## Glycine max GLYII-8, hydroxyacylglutathione hydrolase

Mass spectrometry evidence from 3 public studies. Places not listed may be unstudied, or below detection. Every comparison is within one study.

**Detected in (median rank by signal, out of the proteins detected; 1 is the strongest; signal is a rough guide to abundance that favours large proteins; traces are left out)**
seed — #790 of 3500 (1 study)
alternative protein food — #1400 of 4300 (1 study)
leaf — #1300 of 1900 (1 study)